# Mus musculus Ppm1l (Protein phosphatase 1L) [Q8BHN0]

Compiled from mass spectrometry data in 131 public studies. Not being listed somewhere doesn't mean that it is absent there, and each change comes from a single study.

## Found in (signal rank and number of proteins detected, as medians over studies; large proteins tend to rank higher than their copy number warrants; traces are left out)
- 3T3-L1 adipocytes — #270 of 3000 (1 study)
- pancreatic islets — #1400 of 7200 (4 studies, 1100 to 2000)
- nucleus accumbens — #1400 of 5400 (1 study)
- MIN6 cells — #2700 of 8300 (1 study)
- cortex — #2600 of 6700 (1 study)
- pancreas — #2800 of 7400 (2 studies, 2300 to 3300)
- submandibular gland — #2000 of 3900 (1 study)
- sciatic nerve — #2700 of 6700 (4 studies, 1000 to 4000)
- spinal cord stem cell cultures — #2400 of 4900 (1 study)
- Neuro-2a cells — #3000 of 7200 (2 studies, 2000 to 3900)
- quadriceps muscle — #2400 of 4700 (2 studies, 2300 to 2500)
- forebrain excitatory neurons — #2500 of 4700 (1 study)
- neural progenitor cells — #2900 of 6300 (1 study)
- cardiomyocytes — #2800 of 5800 (2 studies, 2600 to 2900)
- heart — #2700 of 5400 (4 studies, 1500 to 4200)
- primary neurons — #3600 of 9200 (1 study)
- dorsal root ganglion — #3300 of 7900 (3 studies, 1400 to 3400)
- KPK cells — #2300 of 3700 (1 study)
- sublingual gland — #2400 of 3900 (1 study)
- cerebellum — #3100 of 6300 (4 studies, 2500 to 4000)
- fibroblasts — #3500 of 7900 (1 study)
- KP-1 cells — #2400 of 3600 (1 study)
- brain endothelial cells — #3100 of 5500 (1 study)
- cortical neurons — #3300 of 6000 (5 studies, 2800 to 4000)
- colon epithelial cells — #3800 of 7700 (1 study)
- cultured hippocampal neurons — #2800 of 4400 (1 study)
- hippocampus — #3500 of 6800 (8 studies, middle half 3400 to 4100)
- stomach — #3700 of 7400 (2 studies, 3100 to 4300)
- hippocampal neurons — #3700 of 7300 (2 studies, 3100 to 4300)
- thalamus — #4000 of 8800 (1 study)
- B16-F10 cells — #3800 of 7400 (1 study)
- striatum — #3800 of 7700 (2 studies, 3600 to 4100)
- C2C12 cells — #3700 of 7200 (1 study)
- embryo head — #3800 of 7400 (1 study)
- cerebral cortex — #3800 of 7200 (3 studies, 3700 to 4100)
- astrocytes — #3700 of 6800 (2 studies, 3500 to 4000)
- neural stem cells — #3700 of 6500 (2 studies, 2800 to 4500)
- lung — #4600 of 9700 (1 study)
- heart left ventricle — #3300 of 5000 (1 study)
- hepatocytes — #3900 of 7100 (2 studies, 3400 to 4500)
- prefrontal cortex — #3700 of 6200 (1 study)
- ML-1 cells — #4000 of 7000 (1 study)
- colon epithelium (Mus musculus with Citrobacter rodentium) — #3800 of 6300 (1 study)
- embryonic fibroblasts — #4300 of 8200 (5 studies, 3800 to 5200)
- hypothalamus — #3900 of 6300 (3 studies, 3800 to 4300)
- microglia — #4200 of 7000 (3 studies, 4100 to 4500)
- NIH-3T3 cells — #4100 of 6800 (2 studies)
- liver — #4100 of 6800 (10 studies, middle half 3500 to 5000)
- forebrain — #4400 of 7600 (1 study)
- brain — #4300 of 6900 (13 studies, middle half 3300 to 4400)
- retina — #4500 of 7300 (3 studies, 3700 to 4700)
- podocytes — #4600 of 7400 (1 study)
- kidney tubules — #4200 of 6100 (2 studies, 3800 to 4600)
- diaphragm — #4200 of 6100 (1 study)
- kidney — #5900 of 11000 (1 study)
- small intestine — #4800 of 6900 (1 study)
- intestine — #5200 of 8000 (1 study)
- embryonic stem cells — #5100 of 7500 (2 studies, 4700 to 5400)
- Hepa 1-6 cells — #5400 of 7800 (1 study)
- glomeruli — #6200 of 9700 (1 study)
- hepatoma cells — #6000 of 8600 (1 study)
- testis — #6500 of 9500 (2 studies, 5500 to 7400)

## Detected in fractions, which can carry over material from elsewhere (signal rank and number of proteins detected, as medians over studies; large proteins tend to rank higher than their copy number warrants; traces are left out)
- brown adipocytes, mitochondria — #490 of 3200 (1 study)
- cerebral cortex, synaptosomes — #1300 of 8100 (1 study)
- hippocampus, synaptosomes — #1600 of 8100 (1 study)
- cerebral cortex, cytosol — #2000 of 8200 (1 study)

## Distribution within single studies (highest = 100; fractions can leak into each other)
- blastocyst 100, morula 99, 8-cell embryo 50, 4-cell embryo 22
- brain 100, liver 60, kidney 49
- sciatic nerve 100, dorsal root ganglion 83, dorsal spinal cord 53, paw skin 26
- fractions of neural stem cells: nucleus 100, whole 83, cytosol 37
- cerebellum 100, tectum 71, olfactory bulb 69, frontal cortex 68, down to septum 41

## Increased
- mouse oocytes and preimplantation embryos | 8-cell embryo vs 4-cell embryo | 2.2-fold (n=3)
- splenic follicular B cells from mice, sorted and activated in culture with anti-IgM and IL-4 for 24 h | Myc knockout vs control | 1.5-fold (n=3)
- splenic CD23+ B cells from mice, purified and stimulated in vitro | TLR9 ligand added vs none, in wild-type B cells stimulated with anti-IgM and anti-CD40 | 1.7-fold (n=4)
- splenic CD23+ B cells from mice, purified and stimulated in vitro | TLR9 ligand added vs none, in Rock1 knockout B cells stimulated with anti-IgM and anti-CD40 | 1.4-fold (n=4)
- brain of C57BL/6J mice | 4 weeks vs 1 week of age | 1.5-fold (n=9)
- EpCAM+ colonic epithelial cells sorted from distal colon of C57BL/6 mice | wild-type C. rodentium-attached cells (6 dpi) vs uninfected | 2.4-fold (n=3)
- EpCAM+ colonic epithelial cells sorted from distal colon of C57BL/6 mice | CRM12 C. rodentium-attached cells (6 dpi) vs uninfected | 2.2-fold (n=3)
- mouse embryonic fibroblasts and early iPSC colonies during reprogramming with Yamanaka factors | CYLD-deficient vs wild-type, day 4 of reprogramming | 1.9-fold (n=3)
- 46C mouse embryonic stem cells | 2i + LIF medium vs serum + LIF medium | 1.8-fold (n=2)
- mouse EPP2 pancreatic cancer cells with doxycycline-induced Cas9 | Ctu1 knockout vs control, both DMSO | 1.6-fold (n=5)
- mouse EPP2 pancreatic cancer cells with doxycycline-induced Cas9 | Elp3 knockout vs control, both DMSO | 1.7-fold (n=5)
- mouse EPP2 pancreatic cancer cells with doxycycline-induced Cas9 | Ctu1 knockout vs control, both with 50 nM rapamycin | 2-fold (n=5)
- mouse EPP2 pancreatic cancer cells with doxycycline-induced Cas9 | Elp3 knockout vs control, both with 50 nM rapamycin | 2.1-fold (n=5)
- mouse Hepa1-6 hepatoma cells | 6-AN/Cys@ZIF-8 (24 h) vs untreated | 1.9-fold (n=4)
- intestinal epithelial cells isolated from the colon of mice | wild-type Citrobacter rodentium infection vs uninfected | 1.5-fold (n=2)
- kidney of mice with hepatocyte-specific Uox deletion and control mice | liver-specific Uox knockout vs control | 1.8-fold (n=6)
- Slc33a1 knockout KPK mouse lung cancer cells | Slc33a1 knockout with empty vector vs Slc33a1 cDNA add-back | 1.8-fold (n=3)
- liver of adult male CD2F1 mice | C26 tumour-bearing cachexia vs PBS control, both vehicle-treated | 2.5-fold (n=4)
- mouse embryonic fibroblast (MEF) cells | osmotic stress (sucrose 450 mosm/L, 24 h) vs control medium, both mock transfected | 3.1-fold (n=5)
- allograft tumors of mouse melanoma cells grown in C57BL/6 mice | Ndufs4 knockout vs non-targeting control | 1.3-fold (n=4)
- mouse oocytes and preimplantation embryos | morula vs 8-cell embryo | 1.9-fold (n=3)
- islets of Langerhans from young adult mice | beta-cell Atg7 knockout vs littermate control | 1.3-fold (n=3)

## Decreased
- secreted proteins in concentrated culture supernatant of mouse 9091 pancreatic cancer cells | trametinib plus nintedanib (3 days) vs untreated | 2.6-fold (n=3)
- secreted proteins in concentrated culture supernatant of mouse 9091 pancreatic cancer cells | trametinib plus nintedanib (7 days) vs untreated | 1.7-fold (n=3)
- liver of male C57BL/6 mice | CCl4 vs olive oil control | 1.4-fold (n=3)
- sciatic nerve of C57BL/6J mice | 14-week-old vs 4-week-old females | 2.2-fold (n=3)
- tibialis anterior skeletal muscle of adult mice | p300/CBP double knockout (day 5) vs wild type | 1.4-fold (n=3)
- spleen of C57BL/6J mice | 4 weeks vs 1 week of age | 2.3-fold (n=10)

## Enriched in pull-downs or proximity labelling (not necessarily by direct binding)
- anti-FLAG pull-downs from mouse C2C12 myotubes expressing FLAG-C18ORF25 vs anti-FLAG pull-downs from mouse C2C12 myotubes expressing FLAG-GFP | FLAG-C18ORF25 pull-down vs FLAG-GFP alone, basal state | 5.5-fold (n=4)
- lysosome immunoprecipitates from liver of adult mice | LysoTag (L+) lysosome IP vs control (L-) IP | 41-fold (n=3)

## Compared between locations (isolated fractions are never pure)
- Mus musculus | dorsal spinal cord vs dorsal root ganglia | 1.5-fold lower (n=6)
- Mus musculus | kidney vs brain | 2.1-fold lower (n=2)
- Mus musculus | liver vs brain | 1.7-fold lower (n=2)
- mouse neural stem cells | nucleus vs cytosol | 2.5-fold higher (n=4)